# LOC100274054, FAS1 domain-containing protein, Zea mays [A0A804UDA9]

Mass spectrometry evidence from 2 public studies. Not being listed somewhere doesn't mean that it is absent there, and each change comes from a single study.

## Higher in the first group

  low nitrogen (10% N) vs high nitrogen (100% N) — roots of popcorn inbred line P2 (high nitrogen use efficiency) at V6 stage — 3.2-fold (n=3)
  low nitrogen (10% N) vs high nitrogen (100% N) — roots of popcorn inbred line L80 (low nitrogen use efficiency) at V6 stage — 2.1-fold (n=3)

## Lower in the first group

  Herbaspirillum seropedicae HRC54 inoculation vs uninoculated — roots of maize seedlings (var. Dekalb 7815) grown in CaCl2 solution — 4-fold (n=3)